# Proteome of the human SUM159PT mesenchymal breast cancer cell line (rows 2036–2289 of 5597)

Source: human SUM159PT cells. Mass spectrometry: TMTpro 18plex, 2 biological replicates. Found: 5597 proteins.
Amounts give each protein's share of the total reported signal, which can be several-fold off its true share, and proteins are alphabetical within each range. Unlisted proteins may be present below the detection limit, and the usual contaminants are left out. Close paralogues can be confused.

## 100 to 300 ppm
- AASDHPPT – L-aminoadipate-semialdehyde dehydrogenase-phosphopantetheinyl transferase [Q9NRN7]
- AATF – Protein AATF [Q9NY61]
- ABCB7 – Iron-sulfur clusters transporter ABCB7, mitochondrial [O75027]
- ACOT1 – Acyl-coenzyme A thioesterase 1 [Q86TX2]
- AHR – Aryl hydrocarbon receptor [P35869]
- AKAP17A – A-kinase anchor protein 17A [Q02040]
- AKAP8 – A-kinase anchor protein 8 [O43823]
- ALG1 – Chitobiosyldiphosphodolichol beta-mannosyltransferase [Q9BT22]
- ANAPC4 – Anaphase-promoting complex subunit 4 [Q9UJX5]
- ANAPC7 – Anaphase-promoting complex subunit 7 [Q9UJX3]
- APOOL – MICOS complex subunit MIC27 [Q6UXV4]
- ARFGAP1 – ADP-ribosylation factor GTPase-activating protein 1 [Q8N6T3]
- ARFGEF3 – Brefeldin A-inhibited guanine nucleotide-exchange protein 3 [Q5TH69]
- ARHGEF7 – Rho guanine nucleotide exchange factor 7 [Q14155]
- ARMCX3 – Armadillo repeat-containing X-linked protein 3 [Q9UH62]
- ARPC1B – Actin-related protein 2/3 complex subunit 1B [O15143]
- ASH2L – Set1/Ash2 histone methyltransferase complex subunit ASH2 [Q9UBL3]
- ATP2C1 – Calcium-transporting ATPase type 2C member 1 [P98194]
- ATP6V0A1 – V-type proton ATPase 116 kDa subunit a 1 [Q93050]
- ATP9A – Probable phospholipid-transporting ATPase IIA [O75110]
- ATR – Serine/threonine-protein kinase ATR [Q13535]
- BANF1 – Barrier-to-autointegration factor [O75531]
- BASP1 – Brain acid soluble protein 1 [P80723]
- C11orf68 – UPF0696 protein C11orf68 [Q9H3H3]
- C2CD5 – C2 domain-containing protein 5 [Q86YS7]
- CC2D1A – Coiled-coil and C2 domain-containing protein 1A [Q6P1N0]
- CCZ1B – Vacuolar fusion protein CCZ1 homolog B [P86790]
- CDC37 – Hsp90 co-chaperone Cdc37 [Q16543]
- CHD1L – Chromodomain-helicase-DNA-binding protein 1-like [Q86WJ1]
- CHTF18 – Chromosome transmission fidelity protein 18 homolog [Q8WVB6]
- CHUK – Inhibitor of nuclear factor kappa-B kinase subunit alpha [O15111]
- CIAPIN1 – Anamorsin [Q6FI81]
- CIT – Citron Rho-interacting kinase [O14578]
- COL6A1 – Collagen alpha-1(VI) chain [P12109]
- COMMD3 – COMM domain-containing protein 3 [Q9UBI1]
- COMMD5 – COMM domain-containing protein 5 [Q9GZQ3]
- COMMD7 – COMM domain-containing protein 7 [Q86VX2]
- COPS8 – COP9 signalosome complex subunit 8 [Q99627]
- CORO1B – Coronin-1B [Q9BR76]
- COTL1 – Coactosin-like protein [Q14019]
- COX4I1 – Cytochrome c oxidase subunit 4 isoform 1, mitochondrial [P13073]
- CRTAP – Cartilage-associated protein [O75718]
- CTCF – Transcriptional repressor CTCF [P49711]
- CYB561A3 – Lysosomal membrane ascorbate-dependent ferrireductase CYB561A3 [Q8NBI2]
- CYRIB – CYFIP-related Rac1 interactor B [Q9NUQ9]
- DBR1 – Lariat debranching enzyme [Q9UK59]
- DBT – Lipoamide acyltransferase component of branched-chain alpha-keto acid dehydrogenase complex, mitochondrial [P11182]
- DCPS – m7GpppX diphosphatase [Q96C86]
- DDT – D-dopachrome decarboxylase [P30046]
- DDX31 – ATP-dependent DNA helicase DDX31 [Q9H8H2]
- DHPS – Deoxyhypusine synthase [P49366]
- DHX37 – Probable ATP-dependent RNA helicase DHX37 [Q8IY37]
- DIS3L2 – DIS3-like exonuclease 2 [Q8IYB7]
- DLG5 – Disks large homolog 5 [Q8TDM6]
- DLGAP5 – Disks large-associated protein 5 [Q15398]
- DOCK11 – Dedicator of cytokinesis protein 11 [Q5JSL3]
- DOP1B – Protein DOP1B [Q9Y3R5]
- DPM1 – Dolichol-phosphate mannosyltransferase subunit 1 [O60762]
- DUSP3 – Dual specificity protein phosphatase 3 [P51452]
- ECT2 – Protein ECT2 [Q9H8V3]
- EEFSEC – Selenocysteine-specific elongation factor [P57772]
- EHBP1 – EH domain-binding protein 1 [Q8NDI1]
- EIF2B4 – Translation initiation factor eIF2B subunit delta [Q9UI10]
- ELF2 – ETS-related transcription factor Elf-2 [Q15723]
- ERAP2 – Endoplasmic reticulum aminopeptidase 2 [Q6P179]
- ERGIC1 – Endoplasmic reticulum-Golgi intermediate compartment protein 1 [Q969X5]
- ERLEC1 – Endoplasmic reticulum lectin 1 [Q96DZ1]
- EXOSC3 – Exosome complex component RRP40 [Q9NQT5]
- EXOSC6 – Exosome complex component MTR3 [Q5RKV6]
- FAM91A1 – Protein FAM91A1 [Q658Y4]
- FANCD2 – Fanconi anemia group D2 protein [Q9BXW9]
- FBXO22 – F-box only protein 22 [Q8NEZ5]
- FLAD1 – FAD synthase [Q8NFF5]
- FOCAD – Focadhesin [Q5VW36]
- FUBP3 – Far upstream element-binding protein 3 [Q96I24]
- GALK1 – Galactokinase [P51570]
- GCDH – Glutaryl-CoA dehydrogenase, mitochondrial [Q92947]
- GGCT – Gamma-glutamylcyclotransferase [O75223]
- GLA – Alpha-galactosidase A [P06280]
- GMPPA – Mannose-1-phosphate guanylyltransferase regulatory subunit alpha [Q96IJ6]
- GNPDA2 – Glucosamine-6-phosphate deaminase 2 [Q8TDQ7]
- GOLIM4 – Golgi integral membrane protein 4 [O00461]
- GPKOW – G-patch domain and KOW motifs-containing protein [Q92917]
- GPX1 – Glutathione peroxidase 1 [P07203]
- GRIPAP1 – GRIP1-associated protein 1 [Q4V328]
- H2AC21 – Histone H2A type 2-B [Q8IUE6]
- H2AZ2 – Histone H2A.V [Q71UI9]
- HMCES – Abasic site processing protein HMCES [Q96FZ2]
- HMGB2 – High mobility group protein B2 [P26583]
- HSD17B8 – (3R)-3-hydroxyacyl-CoA dehydrogenase [Q92506]
- HSPBP1 – Hsp70-binding protein 1 [Q9NZL4]
- IDH3G – Isocitrate dehydrogenase [NAD] subunit gamma, mitochondrial [P51553]
- IDI1 – Isopentenyl-diphosphate Delta-isomerase 1 [Q13907]
- INTS4 – Integrator complex subunit 4 [Q96HW7]
- IPO8 – Importin-8 [O15397]
- KDM5C – Lysine-specific demethylase 5C [P41229]
- KHDRBS1 – KH domain-containing, RNA-binding, signal transduction-associated protein 1 [Q07666]
- KIF11 – Kinesin-like protein KIF11 [P52732]
- KIF23 – Kinesin-like protein KIF23 [Q02241]
- KIF2A – Kinesin-like protein KIF2A [O00139]
- KPNA6 – Importin subunit alpha-7 [O60684]
- KRR1 – KRR1 small subunit processome component homolog [Q13601]
- LARS2 – Leucine--tRNA ligase, mitochondrial [Q15031]
- LMAN1 – Protein ERGIC-53 [P49257]
- LONP2 – Lon protease homolog 2, peroxisomal [Q86WA8]
- LRP1 – Prolow-density lipoprotein receptor-related protein 1 [Q07954]
- LRRC41 – Leucine-rich repeat-containing protein 41 [Q15345]
- MAN1B1 – Endoplasmic reticulum mannosyl-oligosaccharide 1,2-alpha-mannosidase [Q9UKM7]
- MANBA – Beta-mannosidase [O00462]
- MAP1S – Microtubule-associated protein 1S [Q66K74]
- MAPK1 – Mitogen-activated protein kinase 1 [P28482]
- MCAT – Malonyl-CoA-acyl carrier protein transacylase, mitochondrial [Q8IVS2]
- MCU – Calcium uniporter protein, mitochondrial [Q8NE86]
- MED17 – Mediator of RNA polymerase II transcription subunit 17 [Q9NVC6]
- MEPCE – 7SK snRNA methylphosphate capping enzyme [Q7L2J0]
- METTL13 – eEF1A lysine and N-terminal methyltransferase [Q8N6R0]
- MGA – MAX gene-associated protein [Q8IWI9]
- MGST1 – Microsomal glutathione S-transferase 1 [P10620]
- MOB1B – MOB kinase activator 1B [Q7L9L4]
- MOCS3 – Adenylyltransferase and sulfurtransferase MOCS3 [O95396]
- MON1B – Vacuolar fusion protein MON1 homolog B [Q7L1V2]
- MOSPD2 – Motile sperm domain-containing protein 2 [Q8NHP6]
- MRPL2 – Large ribosomal subunit protein uL2m [Q5T653]
- MRPL39 – Large ribosomal subunit protein mL39 [Q9NYK5]
- MRPL44 – Large ribosomal subunit protein mL44 [Q9H9J2]
- MRPS2 – Small ribosomal subunit protein uS2m [Q9Y399]
- MRPS5 – Small ribosomal subunit protein uS5m [P82675]
- MRRF – Ribosome-recycling factor, mitochondrial [Q96E11]
- MT-ND2 – NADH-ubiquinone oxidoreductase chain 2 [P03891]
- MTIF2 – Translation initiation factor IF-2, mitochondrial [P46199]
- MTMR9 – Myotubularin-related protein 9 [Q96QG7]
- MTR – Methionine synthase [Q99707]
- MVD – Diphosphomevalonate decarboxylase [P53602]
- MVK – Mevalonate kinase [Q03426]
- NANS – N-acetylneuraminate-9-phosphate synthase [Q9NR45]
- NCAPG2 – Condensin-2 complex subunit G2 [Q86XI2]
- NCDN – Neurochondrin [Q9UBB6]
- NDUFA4 – Cytochrome c oxidase subunit NDUFA4 [O00483]
- NIF3L1 – NIF3-like protein 1 [Q9GZT8]
- NKRF – NF-kappa-B-repressing factor [O15226]
- NOL10 – Nucleolar protein 10 [Q9BSC4]
- NSD2 – Histone-lysine N-methyltransferase NSD2 [O96028]
- NUB1 – NEDD8 ultimate buster 1 [Q9Y5A7]
- NUP37 – Nucleoporin Nup37 [Q8NFH4]
- OCIAD2 – OCIA domain-containing protein 2 [Q56VL3]
- OSBP – Oxysterol-binding protein 1 [P22059]
- OSTC – Oligosaccharyltransferase complex subunit OSTC [Q9NRP0]
- P4HA2 – Prolyl 4-hydroxylase subunit alpha-2 [O15460]
- PAFAH1B3 – Platelet-activating factor acetylhydrolase IB subunit alpha1 [Q15102]
- PAIP1 – Polyadenylate-binding protein-interacting protein 1 [Q9H074]
- PBDC1 – Protein PBDC1 [Q9BVG4]
- PCM1 – Pericentriolar material 1 protein [Q15154]
- PDXK – Pyridoxal kinase [O00764]
- PFDN1 – Prefoldin subunit 1 [O60925]
- PHF8 – Histone lysine demethylase PHF8 [Q9UPP1]
- PHLDB2 – Pleckstrin homology-like domain family B member 2 [Q86SQ0]
- PLPBP – Pyridoxal phosphate homeostasis protein [O94903]
- PLS1 – Plastin-1 [Q14651]
- PLXNA1 – Plexin-A1 [Q9UIW2]
- PMPCB – Mitochondrial-processing peptidase subunit beta [O75439]
- POFUT1 – GDP-fucose protein O-fucosyltransferase 1 [Q9H488]
- POLDIP2 – Polymerase delta-interacting protein 2 [Q9Y2S7]
- POLR3A – DNA-directed RNA polymerase III subunit RPC1 [O14802]
- POM121C – Nuclear envelope pore membrane protein POM 121C [A8CG34]
- PPAT – Amidophosphoribosyltransferase [Q06203]
- PPCS – Phosphopantothenate--cysteine ligase [Q9HAB8]
- PPFIA1 – Liprin-alpha-1 [Q13136]
- PPIP5K2 – Inositol hexakisphosphate and diphosphoinositol-pentakisphosphate kinase 2 [O43314]
- PPP1R7 – Protein phosphatase 1 regulatory subunit 7 [Q15435]
- PPP4R2 – Serine/threonine-protein phosphatase 4 regulatory subunit 2 [Q9NY27]
- PRORP – Mitochondrial ribonuclease P catalytic subunit [O15091]
- PSMB6 – Proteasome subunit beta type-6 [P28072]
- PSMF1 – Proteasome inhibitor PI31 subunit [Q92530]
- PTPRF – Receptor-type tyrosine-protein phosphatase F [P10586]
- RAB11FIP1 – Rab11 family-interacting protein 1 [Q6WKZ4]
- RAB32 – Ras-related protein Rab-32 [Q13637]
- RAB8A – Ras-related protein Rab-8A [P61006]
- RALGAPB – Ral GTPase-activating protein subunit beta [Q86X10]
- RAPGEF6 – Rap guanine nucleotide exchange factor 6 [Q8TEU7]
- RARS2 – Probable arginine--tRNA ligase, mitochondrial [Q5T160]
- RBBP4 – Histone-binding protein RBBP4 [Q09028]
- RBBP7 – Histone-binding protein RBBP7 [Q16576]
- RBM15 – RNA-binding protein 15 [Q96T37]
- RBM42 – RNA-binding protein 42 [Q9BTD8]
- RFC3 – Replication factor C subunit 3 [P40938]
- RHOT2 – Mitochondrial Rho GTPase 2 [Q8IXI1]
- RIGI – Antiviral innate immune response receptor RIG-I [O95786]
- RNF20 – E3 ubiquitin-protein ligase BRE1A [Q5VTR2]
- RNF214 – RING finger protein 214 [Q8ND24]
- RNMT – mRNA cap guanine-N(7) methyltransferase [O43148]
- RPIA – Ribose-5-phosphate isomerase [P49247]
- RPL37A – Large ribosomal subunit protein eL43 [P61513]
- RPS27A – Ubiquitin-ribosomal protein eS31 fusion protein [P62979]
- RRP15 – RRP15-like protein [Q9Y3B9]
- RRS1 – Ribosome biogenesis regulatory protein homolog [Q15050]
- SAMD4B – Protein Smaug homolog 2 [Q5PRF9]
- SAP18 – Histone deacetylase complex subunit SAP18 [O00422]
- SDAD1 – Protein SDA1 homolog [Q9NVU7]
- SDSL – Serine dehydratase-like [Q96GA7]
- SEC24B – Protein transport protein Sec24B [O95487]
- SEC61B – Protein transport protein Sec61 subunit beta [P60468]
- SEMA3C – Semaphorin-3C [Q99985]
- SEPHS1 – Selenide, water dikinase 1 [P49903]
- SETD3 – Actin-histidine N-methyltransferase [Q86TU7]
- SHMT1 – Serine hydroxymethyltransferase, cytosolic [P34896]
- SLC25A20 – Mitochondrial carnitine/acylcarnitine carrier protein [O43772]
- SLX9 – Ribosome biogenesis protein SLX9 homolog [Q9NSI2]
- SMARCD1 – SWI/SNF-related matrix-associated actin-dependent regulator of chromatin subfamily D member 1 [Q96GM5]
- SMPD4 – Sphingomyelin phosphodiesterase 4 [Q9NXE4]
- SNRPA – U1 small nuclear ribonucleoprotein A [P09012]
- SNX2 – Sorting nexin-2 [O60749]
- SOAT1 – Sterol O-acyltransferase 1 [P35610]
- SPCS2 – Signal peptidase complex subunit 2 [Q15005]
- SRSF11 – Serine/arginine-rich splicing factor 11 [Q05519]
- SSH3 – Protein phosphatase Slingshot homolog 3 [Q8TE77]
- SSR1 – Translocon-associated protein subunit alpha [P43307]
- STAU2 – Double-stranded RNA-binding protein Staufen homolog 2 [Q9NUL3]
- STUB1 – E3 ubiquitin-protein ligase CHIP [Q9UNE7]
- SUN2 – SUN domain-containing protein 2 [Q9UH99]
- SWAP70 – Switch-associated protein 70 [Q9UH65]
- TES – Testin [Q9UGI8]
- TFB2M – Dimethyladenosine transferase 2, mitochondrial [Q9H5Q4]
- THG1L – Probable tRNA(His) guanylyltransferase [Q9NWX6]
- TIMMDC1 – Complex I assembly factor TIMMDC1, mitochondrial [Q9NPL8]
- TMED10 – Transmembrane emp24 domain-containing protein 10 [P49755]
- TMED2 – Transmembrane emp24 domain-containing protein 2 [Q15363]
- TMEM201 – Transmembrane protein 201 [Q5SNT2]
- TMEM245 – Transmembrane protein 245 [Q9H330]
- TNPO2 – Transportin-2 [O14787]
- TOE1 – Target of EGR1 protein 1 [Q96GM8]
- TP53 – Cellular tumor antigen p53 [P04637]
- TRIM21 – E3 ubiquitin-protein ligase TRIM21 [P19474]
- TRMT6 – tRNA (adenine(58)-N(1))-methyltransferase non-catalytic subunit TRM6 [Q9UJA5]
- TXNIP – Thioredoxin-interacting protein [Q9H3M7]
- U2AF1 – Splicing factor U2AF 35 kDa subunit [Q01081]
- UBQLN1 – Ubiquilin-1 [Q9UMX0]
- UBQLN4 – Ubiquilin-4 [Q9NRR5]
- UFSP2 – Ufm1-specific protease 2 [Q9NUQ7]
- USP19 – Ubiquitin carboxyl-terminal hydrolase 19 [O94966]
- USP34 – Ubiquitin carboxyl-terminal hydrolase 34 [Q70CQ2]
- VAC14 – Protein VAC14 homolog [Q08AM6]
- VCPIP1 – Deubiquitinating protein VCPIP1 [Q96JH7]
- VPS11 – Vacuolar protein sorting-associated protein 11 homolog [Q9H270]
- VPS13B – Intermembrane lipid transfer protein VPS13B [Q7Z7G8]
- VPS33B – Vacuolar protein sorting-associated protein 33B [Q9H267]
- VPS45 – Vacuolar protein sorting-associated protein 45 [Q9NRW7]
- VRK1 – Serine/threonine-protein kinase VRK1 [Q99986]
- WASHC2A – WASH complex subunit 2A [Q641Q2]
- WDR33 – pre-mRNA 3' end processing protein WDR33 [Q9C0J8]
- WDR5 – WD repeat-containing protein 5 [P61964]
- YBX3 – Y-box-binding protein 3 [P16989]
- ZC3H14 – Zinc finger CCCH domain-containing protein 14 [Q6PJT7]
- ZCCHC3 – Zinc finger CCHC domain-containing protein 3 [Q9NUD5]
- ZNF326 – DBIRD complex subunit ZNF326 [Q5BKZ1]